3-dehydroquinate synthase (aroB) in Clostridioides difficile [Q187E4]

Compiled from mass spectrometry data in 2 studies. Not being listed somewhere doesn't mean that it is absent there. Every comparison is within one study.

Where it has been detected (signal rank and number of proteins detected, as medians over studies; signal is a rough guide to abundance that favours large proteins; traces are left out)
• cultured cells (Clostridioides difficile with Agathobacter rectalis)	#730 of 1700 (1 study)
• cultured cells	#1100 of 1700 (2 studies, 900 to 1200)

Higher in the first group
• Clostridioides difficile 630 grown anaerobically in mGAM medium | co-culture with Agathobacter rectalis vs mono-culture | 2.3x (n=4)